Pseudomonas aeruginosa pctA – Methyl-accepting chemotaxis protein PctA

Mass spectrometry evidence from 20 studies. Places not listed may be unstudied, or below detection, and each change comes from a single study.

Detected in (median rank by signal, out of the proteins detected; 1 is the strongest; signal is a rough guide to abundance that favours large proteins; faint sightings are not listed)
- cultured cells: #280 of 2700 (15 studies, middle half 140 to 1200)
- cultured cells (Pseudomonas aeruginosa with Pseudomonas phage WCHPA-P1): #990 of 3400 (1 study)
- cultured cells (Pseudomonas aeruginosa with Pseudomonas phage phiKZ): #950 of 3000 (2 studies, 200 to 1700)
- pellicle biofilm: #1200 of 1800 (1 study)
- intracellular in epithelial cells (Pseudomonas aeruginosa with Homo sapiens): #2300 of 4200 (1 study)

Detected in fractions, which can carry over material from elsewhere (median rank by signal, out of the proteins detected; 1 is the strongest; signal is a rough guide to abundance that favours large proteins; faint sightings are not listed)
- cultured cells, membranes: #110 of 3600 (1 study)

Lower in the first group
- nutrient-replete growth vs 48 h nitrogen starvation — Pseudomonas aeruginosa UCBPP-PA14 cells in MOPS minimal medium — 2.1-fold (n=4)

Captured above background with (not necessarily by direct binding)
- heme probe IW39 vs DMSO, cells grown in minimal medium — probe-labelled, biotin-enriched proteins from Pseudomonas aeruginosa PAO1 cells — 2.5-fold (n=4)
- CyC32yne probe pull-down vs DMSO control pull-down — total lysate of Pseudomonas aeruginosa PAO1 — 2.3-fold (n=3)